# Drosophila melanogaster Sec20 IP18173p [Q9VNI9]

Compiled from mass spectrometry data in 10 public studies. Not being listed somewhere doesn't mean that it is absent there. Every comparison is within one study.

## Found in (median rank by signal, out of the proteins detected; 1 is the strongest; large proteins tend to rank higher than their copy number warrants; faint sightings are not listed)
male accessory gland: no. 900 of 1500 (1 study)
head: no. 2100 of 5100 (2 studies, 1900 to 2300)
prepupa: no. 3300 of 6900 (1 study)
testis: no. 3200 of 5700 (1 study)
larva: no. 3300 of 5100 (2 studies, 3200 to 3300)

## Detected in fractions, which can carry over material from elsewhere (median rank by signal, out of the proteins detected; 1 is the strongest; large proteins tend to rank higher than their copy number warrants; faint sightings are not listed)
S2 cells, lipid droplets: no. 1200 of 4100 (1 study)

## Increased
P. entomophila infection (16 h) vs uninfected, in dissected guts of adult female Drosophila melanogaster: 2.8x (n=5)

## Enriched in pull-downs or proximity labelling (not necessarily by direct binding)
dSTING-MiniTurbo pull-down vs EGFP control, in streptavidin pull-downs of biotinylated proteins from Drosophila S2 cells: quantified only in STING (n=6)
Cmb:GFP with GFP nanobody-TurboID vs flies without Cmb:GFP, in streptavidin pull-downs from testes lysates of Drosophila expressing GFP nanobody-TurboID: 2.3x (n=3)